**accD – Acetyl-coenzyme A carboxylase carboxyl transferase subunit beta, Clostridioides difficile [Q187P6]**

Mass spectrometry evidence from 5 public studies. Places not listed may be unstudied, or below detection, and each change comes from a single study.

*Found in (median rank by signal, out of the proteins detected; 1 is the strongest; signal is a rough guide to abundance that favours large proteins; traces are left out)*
* spores; rank 250 of 1100 (1 study)
* cultured cells; rank 470 of 1600 (3 studies, 420 to 600)
* cultured cells (Clostridioides difficile with Agathobacter rectalis); rank 530 of 1700 (1 study)

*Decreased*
* co-culture with Bifidobacterium longum (separated by transwell membrane, 10 h) vs monoculture, in Clostridioides difficile ATCC 9689 cells grown in RCM medium in a transwell bottom chamber: 2.2-fold (n=4)